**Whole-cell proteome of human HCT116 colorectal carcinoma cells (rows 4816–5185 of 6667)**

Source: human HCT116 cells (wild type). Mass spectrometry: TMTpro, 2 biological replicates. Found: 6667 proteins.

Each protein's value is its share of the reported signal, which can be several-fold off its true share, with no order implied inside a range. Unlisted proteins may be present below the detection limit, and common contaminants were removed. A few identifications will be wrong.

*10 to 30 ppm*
Gene,Accession,Description
AAMP,Q13685,Angio-associated migratory cell protein
ABCG2,Q9UNQ0,Broad substrate specificity ATP-binding cassette transporter ABCG2
ABHD16A,O95870,Phosphatidylserine lipase ABHD16A
ABRAXAS2,Q15018,BRISC complex subunit Abraxas 2
ABT1,Q9ULW3,Activator of basal transcription 1
ADCK1,Q86TW2,AarF domain-containing protein kinase 1
AGAP3,Q96P47,"Arf-GAP with GTPase, ANK repeat and PH domain-containing protein 3"
AGO3,Q9H9G7,Protein argonaute-3
AGPAT3,Q9NRZ7,1-acyl-sn-glycerol-3-phosphate acyltransferase gamma
AHR,P35869,Aryl hydrocarbon receptor
AIRIM,Q9NX04,AFG2-interacting ribosome maturation factor
ALAD,P13716,Delta-aminolevulinic acid dehydratase
AMDHD2,Q9Y303,N-acetylglucosamine-6-phosphate deacetylase
AMN1,Q8IY45,Protein AMN1 homolog
AMOTL2,Q9Y2J4,Angiomotin-like protein 2
ANAPC10,Q9UM13,Anaphase-promoting complex subunit 10
ANAPC13,Q9BS18,Anaphase-promoting complex subunit 13
ANAPC16,Q96DE5,Anaphase-promoting complex subunit 16
ANGEL2,Q5VTE6,Protein angel homolog 2
ANKRD18B,A2A2Z9,Ankyrin repeat domain-containing protein 18B
ANKRD46,Q86W74,Ankyrin repeat domain-containing protein 46
ANKRD52,Q8NB46,Serine/threonine-protein phosphatase 6 regulatory ankyrin repeat subunit C
APOBEC3F,Q8IUX4,DNA dC->dU-editing enzyme APOBEC-3F
ARHGAP10,A1A4S6,Rho GTPase-activating protein 10
ARID1B,Q8NFD5,AT-rich interactive domain-containing protein 1B
ARID4A,P29374,AT-rich interactive domain-containing protein 4A
ASAP2,O43150,"Arf-GAP with SH3 domain, ANK repeat and PH domain-containing protein 2"
ASB6,Q9NWX5,Ankyrin repeat and SOCS box protein 6
ATP5F1D,P30049,"ATP synthase F(1) complex subunit delta, mitochondrial"
BAG1,Q99933,BAG family molecular chaperone regulator 1
BCAR1,P56945,Breast cancer anti-estrogen resistance protein 1
BCAS3,Q9H6U6,BCAS3 microtubule associated cell migration factor
BLOC1S4,Q9NUP1,Biogenesis of lysosome-related organelles complex 1 subunit 4
BMP2K,Q9NSY1,BMP-2-inducible protein kinase
BRPF3,Q9ULD4,Bromodomain and PHD finger-containing protein 3
C19orf25,Q9UFG5,UPF0449 protein C19orf25
C1orf43,Q9BWL3,Protein C1orf43
C4orf33,Q8N1A6,UPF0462 protein C4orf33
CACNA2D2,Q9NY47,Voltage-dependent calcium channel subunit alpha-2/delta-2
CAPN5,O15484,Calpain-5
CASKIN2,Q8WXE0,Caskin-2
CBR3,O75828,Carbonyl reductase [NADPH] 3
CCDC186,Q7Z3E2,Coiled-coil domain-containing protein 186
CCDC9,Q9Y3X0,Coiled-coil domain-containing protein 9
CCND1,P24385,G1/S-specific cyclin-D1
CD58,P19256,Lymphocyte function-associated antigen 3
CDA,P32320,Cytidine deaminase
CDIPT,O14735,CDP-diacylglycerol--inositol 3-phosphatidyltransferase
CDKN2AIPNL,Q96HQ2,CDKN2AIP N-terminal-like protein
CEMIP2,Q9UHN6,Cell surface hyaluronidase CEMIP2
CENPL,Q8N0S6,Centromere protein L
CEP170B,Q9Y4F5,Centrosomal protein of 170 kDa protein B
CEP72,Q9P209,Centrosomal protein of 72 kDa
CEP78,Q5JTW2,Centrosomal protein of 78 kDa
CEP89,Q96ST8,Centrosomal protein of 89 kDa
CHML,P26374,Rab proteins geranylgeranyltransferase component A 2
CHMP3,Q9Y3E7,Charged multivesicular body protein 3
CHMP4A,Q9BY43,Charged multivesicular body protein 4a
CHRAC1,Q9NRG0,Chromatin accessibility complex protein 1
CIAO2B,Q9Y3D0,Cytosolic iron-sulfur assembly component 2B
CISD1,Q9NZ45,CDGSH iron-sulfur domain-containing protein 1
CLEC16A,Q2KHT3,Protein CLEC16A
CLN8,Q9UBY8,Protein CLN8
CNNM2,Q9H8M5,Metal transporter CNNM2
CNNM4,Q6P4Q7,Metal transporter CNNM4
COA3,Q9Y2R0,"Cytochrome c oxidase assembly factor 3 homolog, mitochondrial"
COA4,Q9NYJ1,"Cytochrome c oxidase assembly factor 4 homolog, mitochondrial"
CRBN,Q96SW2,Protein cereblon
CRTC1,Q6UUV9,CREB-regulated transcription coactivator 1
CTBS,Q01459,Di-N-acetylchitobiase
CUTC,Q9NTM9,Copper homeostasis protein cutC homolog
CYB561,P49447,Transmembrane ascorbate-dependent reductase CYB561
CYB5A,P00167,Cytochrome b5
CYP4F11,Q9HBI6,Cytochrome P450 4F11
DERL1,Q9BUN8,Derlin-1
DGKQ,P52824,Diacylglycerol kinase theta
DHDDS,Q86SQ9,Dehydrodolichyl diphosphate synthase complex subunit DHDDS
DIS3L,Q8TF46,DIS3-like exonuclease 1
DLG3,Q92796,Disks large homolog 3
DMXL1,Q9Y485,DmX-like protein 1
DNAJB12,Q9NXW2,DnaJ homolog subfamily B member 12
DNAJB14,Q8TBM8,DnaJ homolog subfamily B member 14
DPAGT1,Q9H3H5,UDP-N-acetylglucosamine--dolichyl-phosphate N-acetylglucosaminephosphotransferase
DPH1,Q9BZG8,2-(3-amino-3-carboxypropyl)histidine synthase subunit 1
DYNC2H1,Q8NCM8,Cytoplasmic dynein 2 heavy chain 1
DYNLT1,P63172,Dynein light chain Tctex-type 1
E2F3,O00716,Transcription factor E2F3
ECD,O95905,Protein ecdysoneless homolog
EDEM2,Q9BV94,ER degradation-enhancing alpha-mannosidase-like protein 2
ELOVL1,Q9BW60,Very long chain fatty acid elongase 1
ELP5,Q8TE02,Elongator complex protein 5
EMC4,Q5J8M3,ER membrane protein complex subunit 4
EMSY,Q7Z589,BRCA2-interacting transcriptional repressor EMSY
ENDOG,Q14249,"Endonuclease G, mitochondrial"
ENTPD5,O75356,Nucleoside diphosphate phosphatase ENTPD5
ERCC6,Q03468,DNA excision repair protein ERCC-6
ERGIC2,Q96RQ1,Endoplasmic reticulum-Golgi intermediate compartment protein 2
ESPN,B1AK53,Espin
ESRP2,Q9H6T0,Epithelial splicing regulatory protein 2
ETNK1,Q9HBU6,Ethanolamine kinase 1
EXOSC4,Q9NPD3,Exosome complex component RRP41
FADS1,O60427,Acyl-CoA (8-3)-desaturase
FADS3,Q9Y5Q0,Fatty acid desaturase 3
FAM111B,Q6SJ93,Serine protease FAM111B
FBXL19,Q6PCT2,F-box/LRR-repeat protein 19
FBXL6,Q8N531,F-box/LRR-repeat protein 6
FBXO3,Q9UK99,F-box only protein 3
FBXO38,Q6PIJ6,F-box only protein 38
FCSK,Q8N0W3,L-fucose kinase
FGD4,Q96M96,"FYVE, RhoGEF and PH domain-containing protein 4"
FLCN,Q8NFG4,Folliculin
FNBP4,Q8N3X1,Formin-binding protein 4
FNIP1,Q8TF40,Folliculin-interacting protein 1
GABARAPL2,P60520,Gamma-aminobutyric acid receptor-associated protein-like 2
GCC1,Q96CN9,GRIP and coiled-coil domain-containing protein 1
GDF15,Q99988,Growth/differentiation factor 15
GEMIN8,Q9NWZ8,Gem-associated protein 8
GON7,Q9BXV9,EKC/KEOPS complex subunit GON7
GOSR2,O14653,Golgi SNAP receptor complex member 2
GPRC5A,Q8NFJ5,Retinoic acid-induced protein 3
GPSM2,P81274,G-protein-signaling modulator 2
GTF2H3,Q13889,General transcription factor IIH subunit 3
HAUS8,Q9BT25,HAUS augmin-like complex subunit 8
HEMK2,Q9Y5N5,Methyltransferase HEMK2
HMG20B,Q9P0W2,SWI/SNF-related matrix-associated actin-dependent regulator of chromatin subfamily E member 1-related
HPCAL4,Q9UM19,Hippocalcin-like protein 4
HSCB,Q8IWL3,Iron-sulfur cluster co-chaperone protein HscB
HSPA2,P54652,Heat shock-related 70 kDa protein 2
ICA1,Q05084,Islet cell autoantigen 1
ID1,P41134,DNA-binding protein inhibitor ID-1
IER3IP1,Q9Y5U9,Immediate early response 3-interacting protein 1
IFRD2,Q12894,Interferon-related developmental regulator 2
IFT57,Q9NWB7,Intraflagellar transport protein 57 homolog
IMPACT,Q9P2X3,Protein IMPACT
INPP5K,Q9BT40,Inositol polyphosphate 5-phosphatase K
IQSEC1,Q6DN90,IQ motif and SEC7 domain-containing protein 1
IRF3,Q14653,Interferon regulatory factor 3
ISCA2,Q86U28,"Iron-sulfur cluster assembly 2 homolog, mitochondrial"
ITPKA,P23677,Inositol-trisphosphate 3-kinase A
ITPRIP,Q8IWB1,"Inositol 1,4,5-trisphosphate receptor-interacting protein"
KCNAB2,Q13303,Voltage-gated potassium channel subunit beta-2
KDSR,Q06136,3-ketodihydrosphingosine reductase
KEAP1,Q14145,Kelch-like ECH-associated protein 1
KHNYN,O15037,Protein KHNYN
KIF18A,Q8NI77,Kinesin-like protein KIF18A
KLHL7,Q8IXQ5,Kelch-like protein 7
KLHL9,Q9P2J3,Kelch-like protein 9
KYAT1,Q16773,Kynurenine--oxoglutarate transaminase 1
LATS1,O95835,Serine/threonine-protein kinase LATS1
LIMK2,P53671,LIM domain kinase 2
LLPH,Q9BRT6,Protein LLP homolog
LPIN2,Q92539,Phosphatidate phosphatase LPIN2
LRP6,O75581,Low-density lipoprotein receptor-related protein 6
LRRC41,Q15345,Leucine-rich repeat-containing protein 41
LSM5,Q9Y4Y9,U6 snRNA-associated Sm-like protein LSm5
LZTS2,Q9BRK4,Leucine zipper putative tumor suppressor 2
MAGI3,Q5TCQ9,"Membrane-associated guanylate kinase, WW and PDZ domain-containing protein 3"
MAPK9,P45984,Mitogen-activated protein kinase 9
MAPRE3,Q9UPY8,Microtubule-associated protein RP/EB family member 3
MARVELD2,Q8N4S9,MARVEL domain-containing protein 2
MBLAC2,Q68D91,Acyl-coenzyme A thioesterase MBLAC2
MCEE,Q96PE7,"Methylmalonyl-CoA epimerase, mitochondrial"
MCUB,Q9NWR8,"Calcium uniporter regulatory subunit MCUb, mitochondrial"
MDK,P21741,Midkine
MED28,Q9H204,Mediator of RNA polymerase II transcription subunit 28
MED6,O75586,Mediator of RNA polymerase II transcription subunit 6
MFSD5,Q6N075,Molybdate-anion transporter
MIB1,Q86YT6,E3 ubiquitin-protein ligase MIB1
MICALL2,Q8IY33,MICAL-like protein 2
MLF2,Q15773,Myeloid leukemia factor 2
MOB2,Q70IA6,MOB kinase activator 2
MPDU1,O75352,Mannose-P-dolichol utilization defect 1 protein
MPP1,Q00013,55 kDa erythrocyte membrane protein
MRM1,Q6IN84,"rRNA methyltransferase 1, mitochondrial"
MRPL32,Q9BYC8,Large ribosomal subunit protein bL32m
MRPL42,Q9Y6G3,Large ribosomal subunit protein mL42
MRPL52,Q86TS9,Large ribosomal subunit protein mL52
MRPL57,Q9BQC6,Large ribosomal subunit protein mL63
MRTFB,Q9ULH7,Myocardin-related transcription factor B
MSH4,O15457,MutS protein homolog 4
MSRA,Q9UJ68,Mitochondrial peptide methionine sulfoxide reductase
MTARC1,Q5VT66,Mitochondrial amidoxime-reducing component 1
MTFMT,Q96DP5,"Methionyl-tRNA formyltransferase, mitochondrial"
MTFR1L,Q9H019,Mitochondrial fission regulator 1-like
MTM1,Q13496,Myotubularin
MTMR10,Q9NXD2,Myotubularin-related protein 10
MTMR3,Q13615,"Phosphatidylinositol-3,5-bisphosphate 3-phosphatase MTMR3"
MTRF1L,Q9UGC7,"Peptide chain release factor 1-like, mitochondrial"
MXRA7,P84157,Matrix-remodeling-associated protein 7
MYO15A,Q9UKN7,Unconventional myosin-XV
MZT1,Q08AG7,Mitotic-spindle organizing protein 1
NAT14,Q8WUY8,Probable N-acetyltransferase 14
NCSTN,Q92542,Nicastrin
NDE1,Q9NXR1,Nuclear distribution protein nudE homolog 1
NDUFB9,Q9Y6M9,NADH dehydrogenase [ubiquinone] 1 beta subcomplex subunit 9
NDUFV3,P56181,"NADH dehydrogenase [ubiquinone] flavoprotein 3, mitochondrial"
NECTIN3,Q9NQS3,Nectin-3
NEK3,P51956,Serine/threonine-protein kinase Nek3
NFYB,P25208,Nuclear transcription factor Y subunit beta
NIT1,Q86X76,Deaminated glutathione amidase
NKIRAS1,Q9NYS0,NF-kappa-B inhibitor-interacting Ras-like protein 1
NOL3,O60936,Nucleolar protein 3
NOS1AP,O75052,Carboxyl-terminal PDZ ligand of neuronal nitric oxide synthase protein
NPC1,O15118,NPC intracellular cholesterol transporter 1
NQO2,P16083,Ribosyldihydronicotinamide dehydrogenase [quinone]
NSMCE1,Q8WV22,Non-structural maintenance of chromosomes element 1 homolog
NXT1,Q9UKK6,NTF2-related export protein 1
OTULIN,Q96BN8,Ubiquitin thioesterase otulin
PANK3,Q9H999,Pantothenate kinase 3
PCIF1,Q9H4Z3,mRNA (2'-O-methyladenosine-N(6)-)-methyltransferase
PCNT,O95613,Pericentrin
PDCD2,Q16342,Programmed cell death protein 2
PDLIM2,Q96JY6,PDZ and LIM domain protein 2
PDSS2,Q86YH6,All trans-polyprenyl-diphosphate synthase PDSS2
PDZD8,Q8NEN9,PDZ domain-containing protein 8
PEX1,O43933,Peroxisomal ATPase PEX1
PEX3,P56589,Peroxisomal biogenesis factor 3
PGS1,Q32NB8,"CDP-diacylglycerol--glycerol-3-phosphate 3-phosphatidyltransferase, mitochondrial"
PHF1,O43189,PHD finger protein 1
PHKA2,P46019,"Phosphorylase b kinase regulatory subunit alpha, liver isoform"
PIAS1,O75925,E3 SUMO-protein ligase PIAS1
PIAS4,Q8N2W9,E3 SUMO-protein ligase PIAS4
PICK1,Q9NRD5,PRKCA-binding protein
PIGO,Q8TEQ8,"GPI ethanolamine phosphate transferase 3, catalytic subunit"
PIK3AP1,Q6ZUJ8,Phosphoinositide 3-kinase adapter protein 1
PIK3CB,P42338,"Phosphatidylinositol 4,5-bisphosphate 3-kinase catalytic subunit beta isoform"
PIP4K2A,P48426,Phosphatidylinositol 5-phosphate 4-kinase type-2 alpha
PIP4K2B,P78356,Phosphatidylinositol 5-phosphate 4-kinase type-2 beta
PIP5K1A,Q99755,Phosphatidylinositol 4-phosphate 5-kinase type-1 alpha
PKNOX2,Q96KN3,Homeobox protein PKNOX2
PLCB4,Q15147,"1-phosphatidylinositol 4,5-bisphosphate phosphodiesterase beta-4"
PLCD1,P51178,"1-phosphatidylinositol 4,5-bisphosphate phosphodiesterase delta-1"
PLCH1,Q4KWH8,"1-phosphatidylinositol 4,5-bisphosphate phosphodiesterase eta-1"
PLXNA1,Q9UIW2,Plexin-A1
POGK,Q9P215,Pogo transposable element with KRAB domain
POT1,Q9NUX5,Protection of telomeres protein 1
PPCDC,Q96CD2,Phosphopantothenoylcysteine decarboxylase
PPM1D,O15297,Protein phosphatase 1D
PPM1L,Q5SGD2,Protein phosphatase 1L
PPP4R2,Q9NY27,Serine/threonine-protein phosphatase 4 regulatory subunit 2
PRKCI,P41743,Protein kinase C iota type
PRKRIP1,Q9H875,PRKR-interacting protein 1
PRMT9,Q6P2P2,Protein arginine N-methyltransferase 9
PSMB8,P28062,Proteasome subunit beta type-8
PTDSS1,P48651,Phosphatidylserine synthase 1
PUDP,Q08623,Pseudouridine-5'-phosphatase
PUM2,Q8TB72,Pumilio homolog 2
PYROXD1,Q8WU10,Pyridine nucleotide-disulfide oxidoreductase domain-containing protein 1
PYURF,Q96I23,"Protein preY, mitochondrial"
RAB22A,Q9UL26,Ras-related protein Rab-22A
RAB27A,P51159,Ras-related protein Rab-27A
RAB33B,Q9H082,Ras-related protein Rab-33B
RAB6D,Q53S08,Ras-related protein Rab-6D
RABL3,Q5HYI8,Rab-like protein 3
RAD17,O75943,Cell cycle checkpoint protein RAD17
RAF1,P04049,RAF proto-oncogene serine/threonine-protein kinase
RALBP1,Q15311,RalA-binding protein 1
RBMS1,P29558,"RNA-binding motif, single-stranded-interacting protein 1"
RBMXL1,Q96E39,"RNA binding motif protein, X-linked-like-1"
RCOR3,Q9P2K3,REST corepressor 3
REEP4,Q9H6H4,Receptor expression-enhancing protein 4
RING1,Q06587,E3 ubiquitin-protein ligase RING1
RNASEH2C,Q8TDP1,Ribonuclease H2 subunit C
RNASEL,Q05823,2-5A-dependent ribonuclease
RNF31,Q96EP0,E3 ubiquitin-protein ligase RNF31
RREB1,Q92766,Ras-responsive element-binding protein 1
RSPRY1,Q96DX4,RING finger and SPRY domain-containing protein 1
SCO2,O43819,"Protein SCO2 homolog, mitochondrial"
SCRN3,Q0VDG4,Secernin-3
SENP1,Q9P0U3,Sentrin-specific protease 1
SERINC1,Q9NRX5,Serine incorporator 1
SEZ6L2,Q6UXD5,Seizure 6-like protein 2
SGK3,Q96BR1,Serine/threonine-protein kinase Sgk3
SGTB,Q96EQ0,Small glutamine-rich tetratricopeptide repeat-containing protein beta
SH2D4A,Q9H788,SH2 domain-containing protein 4A
SHROOM2,Q13796,Protein Shroom2
SIL1,Q9H173,Nucleotide exchange factor SIL1
SIRT6,Q8N6T7,NAD-dependent protein deacylase sirtuin-6
SLC12A9,Q9BXP2,Solute carrier family 12 member 9
SLC1A1,P43005,Excitatory amino acid transporter 3
SLC25A21,Q9BQT8,Mitochondrial 2-oxodicarboxylate carrier
SLC25A36,Q96CQ1,Solute carrier family 25 member 36
SLC30A7,Q8NEW0,Zinc transporter 7
SLC35A4,L0R6Q1,SLC35A4 upstream open reading frame protein
SLC35F6,Q8N357,Solute carrier family 35 member F6
SLC49A4,Q96SL1,Solute carrier family 49 member 4
SLC5A3,P53794,Sodium/myo-inositol cotransporter
SMAD2,Q15796,Mothers against decapentaplegic homolog 2
SMAP2,Q8WU79,Stromal membrane-associated protein 2
SNCA,P37840,Alpha-synuclein
SNRNP48,Q6IEG0,U11/U12 small nuclear ribonucleoprotein 48 kDa protein
SNX11,Q9Y5W9,Sorting nexin-11
SORBS3,O60504,Vinexin
SORT1,Q99523,Sortilin
SOWAHC,Q53LP3,Ankyrin repeat domain-containing protein SOWAHC
SPAG7,O75391,Sperm-associated antigen 7
SPDL1,Q96EA4,Protein Spindly
SPNS1,Q9H2V7,Protein spinster homolog 1
SRR,Q9GZT4,Serine racemase
STARD3,Q14849,StAR-related lipid transfer protein 3
STIL,Q15468,SCL-interrupting locus protein
STK11,Q15831,Serine/threonine-protein kinase STK11
STX16,O14662,Syntaxin-16
TACSTD2,P09758,Tumor-associated calcium signal transducer 2
TAF11,Q15544,Transcription initiation factor TFIID subunit 11
TAF12,Q16514,Transcription initiation factor TFIID subunit 12
TAF3,Q5VWG9,Transcription initiation factor TFIID subunit 3
TANC2,Q9HCD6,Protein TANC2
TAP2,Q03519,Antigen peptide transporter 2
TDRD3,Q9H7E2,Tudor domain-containing protein 3
TEAD4,Q15561,Transcriptional enhancer factor TEF-3
TGFBRAP1,Q8WUH2,Transforming growth factor-beta receptor-associated protein 1
TIMP1,P01033,Metalloproteinase inhibitor 1
TMEM11,P17152,"Transmembrane protein 11, mitochondrial"
TMEM126A,Q9H061,Transmembrane protein 126A
TMEM161A,Q9NX61,Transmembrane protein 161A
TMEM167B,Q9NRX6,Protein kish-B
TMEM222,Q9H0R3,Transmembrane protein 222
TMLHE,Q9NVH6,"Trimethyllysine dioxygenase, mitochondrial"
TNRC6B,Q9UPQ9,Trinucleotide repeat-containing gene 6B protein
TNS1,Q9HBL0,Tensin-1
TPBG,Q13641,Trophoblast glycoprotein
TPM2,P07951,Tropomyosin beta chain
TPP1,O14773,Tripeptidyl-peptidase 1
TRAF3IP1,Q8TDR0,TRAF3-interacting protein 1
TRAF4,Q9BUZ4,TNF receptor-associated factor 4
TRAF7,Q6Q0C0,E3 ubiquitin-protein ligase TRAF7
TRAPPC6A,O75865,Trafficking protein particle complex subunit 6A
TRDMT1,O14717,tRNA (cytosine(38)-C(5))-methyltransferase
TRMT61A,Q96FX7,tRNA (adenine(58)-N(1))-methyltransferase catalytic subunit TRMT61A
TRPC4AP,Q8TEL6,Short transient receptor potential channel 4-associated protein
TSC1,Q92574,Hamartin
TSEN2,Q8NCE0,tRNA-splicing endonuclease subunit Sen2
TSSC4,Q9Y5U2,U5 small nuclear ribonucleoprotein TSSC4
TTC39B,Q5VTQ0,Tetratricopeptide repeat protein 39B
TTC9C,Q8N5M4,Tetratricopeptide repeat protein 9C
TUBA8,Q9NY65,Tubulin alpha-8 chain
TUSC2,O75896,Tumor suppressor candidate 2
TVP23C,Q96ET8,Golgi apparatus membrane protein TVP23 homolog C
TXN2,Q99757,"Thioredoxin, mitochondrial"
UBE2J1,Q9Y385,Ubiquitin-conjugating enzyme E2 J1
UBE3B,Q7Z3V4,Ubiquitin-protein ligase E3B
UBE3D,Q7Z6J8,E3 ubiquitin-protein ligase E3D
UBTD2,Q8WUN7,Ubiquitin domain-containing protein 2
UIMC1,Q96RL1,BRCA1-A complex subunit RAP80
UNC119B,A6NIH7,Protein unc-119 homolog B
UNK,Q9C0B0,RING finger protein unkempt homolog
VPS37A,Q8NEZ2,Vacuolar protein sorting-associated protein 37A
VPS72,Q15906,Vacuolar protein sorting-associated protein 72 homolog
VTI1A,Q96AJ9,Vesicle transport through interaction with t-SNAREs homolog 1A
VTI1B,Q9UEU0,Vesicle transport through interaction with t-SNAREs homolog 1B
WASHC2A,Q641Q2,WASH complex subunit 2A
WASHC2C,Q9Y4E1,WASH complex subunit 2C
WDR54,Q9H977,WD repeat-containing protein 54
WDR59,Q6PJI9,GATOR2 complex protein WDR59
WIZ,O95785,Protein Wiz
ZBTB11,O95625,Zinc finger and BTB domain-containing protein 11
ZC3HAV1L,Q96H79,Zinc finger CCCH-type antiviral protein 1-like
ZCCHC7,Q8N3Z6,Zinc finger CCHC domain-containing protein 7
ZDHHC20,Q5W0Z9,Palmitoyltransferase ZDHHC20
ZFAND2B,Q8WV99,AN1-type zinc finger protein 2B
ZFTRAF1,P0DTL6,Zinc finger TRAF-type-containing protein 1
ZFX,P17010,Zinc finger X-chromosomal protein
ZFYVE1,Q9HBF4,Zinc finger FYVE domain-containing protein 1
ZFYVE26,Q68DK2,Zinc finger FYVE domain-containing protein 26
ZMAT5,Q9UDW3,Zinc finger matrin-type protein 5
ZNF131,P52739,Zinc finger protein 131
ZNF146,Q15072,Zinc finger protein OZF
ZNF175,Q9Y473,Zinc finger protein 175
ZNF592,Q92610,Zinc finger protein 592